## Mouse kidney metabolites 21 days after unilateral ischemia-reperfusion versus sham surgery (positive-ion LC-MS)

Male C57BL/6 mice had the right renal pedicle clamped for 45 minutes and then released, or underwent sham surgery. From day 3 they received daily vehicle injections, and kidneys were taken at day 21. At this stage the injured kidney is moving from acute damage towards fibrosis and chronic disease. Tissue extracts were profiled by untargeted reversed-phase LC-MS in positive ion mode.

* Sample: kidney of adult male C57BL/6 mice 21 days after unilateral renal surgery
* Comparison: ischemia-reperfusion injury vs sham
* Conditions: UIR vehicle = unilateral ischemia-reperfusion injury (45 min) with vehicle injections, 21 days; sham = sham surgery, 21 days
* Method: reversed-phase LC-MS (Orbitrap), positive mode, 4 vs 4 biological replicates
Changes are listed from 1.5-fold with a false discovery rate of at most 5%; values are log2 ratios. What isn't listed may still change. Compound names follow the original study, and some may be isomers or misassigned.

Of 171 compounds compared, 5 were higher and 4 lower in “UIR vehicle” than in “sham”.

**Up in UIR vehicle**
* Pimelic acid [+5.6, 4/4 agree]
* 12-Keto-leukotriene B4 [+3.3, 4/4 agree]
* Pipecolic acid [+1.8, 4/4 agree]
* Creatine [+1.5, 4/4 agree]
* Xanthine [+0.9, 4/4 agree]

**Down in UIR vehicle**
* Pyrroline hydroxycarboxylic acid [-3.5, 4/4 agree]
* Fructose [-2.7, 4/4 agree]
* 5-Hydroxylysine [-2.5, 4/4 agree]
* Inosine [-1.2, 4/4 agree]

Xanthine rises while inosine falls, consistent with a shift in purine breakdown after injury, and 12-keto-leukotriene B4, an eicosanoid metabolite, is also higher. 5-Hydroxylysine, a residue typical of collagen, is lower, as are fructose and a phosphatidylcholine with two 18:3 chains. A kidney three weeks after ischemia is scarred and contains infiltrating immune cells, so changes may partly reflect altered cell composition rather than changes within tubule cells.